**TNFRSF19 – Tumor necrosis factor receptor superfamily member 19 in Homo sapiens**

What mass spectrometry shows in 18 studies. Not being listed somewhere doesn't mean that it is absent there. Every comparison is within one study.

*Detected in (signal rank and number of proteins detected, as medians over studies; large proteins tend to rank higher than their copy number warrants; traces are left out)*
• bronchoalveolar lavage fluid; no. 870 of 2000 (1 study)
• BT-549 cells; no. 4900 of 7500 (1 study)

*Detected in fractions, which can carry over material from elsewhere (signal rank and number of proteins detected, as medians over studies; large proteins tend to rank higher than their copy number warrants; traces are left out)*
• HEK293T cells, extracellular vesicles; no. 650 of 2500 (1 study)
• neuroblastoma xenograft, plasma membrane; no. 1300 of 4400 (1 study)

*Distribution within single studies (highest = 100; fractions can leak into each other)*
• soft tissue cancer cell lines 100, stomach cancer cell lines 49, prostate cancer cell lines 35, thyroid cancer cells 28

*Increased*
• differentiated polarized monolayers of human ARPE-19 cells; LPS (24 h) vs untreated: 1.4x (n=3)
• embryoid bodies differentiated from human hi12 iPSCs vs human hi12 induced pluripotent stem cells; embryoid bodies vs iPSCs: 4.9x (n=3)
• embryoid bodies differentiated from human HS980 embryonic stem cells vs human HS980 embryonic stem cells; embryoid body differentiation vs undifferentiated stem cells: 1.8x (n=3)
• FACS-sorted erythroid cells from in vitro differentiation of human CD34+ hematopoietic stem and progenitor cells; late basophilic stage vs proerythroblast/early basophilic stage: 2.2x (n=4)
• FACS-sorted erythroid cells from in vitro differentiation of human CD34+ hematopoietic stem and progenitor cells; polychromatophilic stage vs late basophilic stage: 4.5x (n=4)
• human Huh7 hepatoma cells; 10 mM FAC vs untreated: 2.1x (n=4)
• human Huh7 hepatoma cells; 10 mM FAC with copper vs untreated: 1.8x (n=4)
• proliferative early-passage human IMR90 lung fibroblasts; serum starvation (0.01% FBS, 1 day) vs complete medium: 4.9x (n=3)
• human IMR90 lung fibroblasts; replicative senescence vs proliferative cells: 1.7x (n=4)
• human KOLF2.1J iPSCs differentiated into neurons in culture; day 3 of neuronal differentiation vs undifferentiated iPSCs: quantified only in day 3 (n=5)
• human Ff-I01 iPSCs differentiated into hepatocyte-like cells in 2D culture; day 9 of differentiation vs day 0 iPSCs: 4.5x (n=3)
• human Ff-I01 iPSCs differentiated into hepatocyte-like cells in 2D culture; day 11 of differentiation vs day 0 iPSCs: 3.1x (n=3)
• human Ff-I01 iPSCs differentiated into hepatocyte-like cells in 2D culture; day 13 of differentiation vs day 0 iPSCs: 2.6x (n=3)
• chronically BRAF-inhibitor adapted human K029A melanoma cells; pitavastatin (24 h) vs DMSO, in LacZ-expressing cells: 1.7x (n=3)

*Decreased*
• human SW1222 colorectal cancer cells; hypoxia vs normoxia, both at pH 6.4: 2.9x (n=3)
• human SW1222 colorectal cancer cells; acidic pH 6.4 vs pH 7.4, both in hypoxia: 4x (n=3)
• human WI-38 fibroblast cells; aging vs control: 5.1x

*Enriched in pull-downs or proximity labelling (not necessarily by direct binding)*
• anti-FLAG pull-downs from human HEK293 cells; FLAG-ACAD11 pull-down vs empty vector control pull-down: quantified only in FLAG-ACAD11 (n=5)
• streptavidin pull-downs from patient-derived glioblastoma culture U3047MG; endocytosed biotinylated capture vs control capture, hypoxia: quantified only in Endocytosed hypoxia (n=3)

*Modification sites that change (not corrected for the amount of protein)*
• S241 phosphorylation (Q9NS68): human RPE1 epithelial cells; DYRK1B-SFB overexpression (doxycycline, 36 h) vs DYRK1B control line: 1.7x higher (n=2)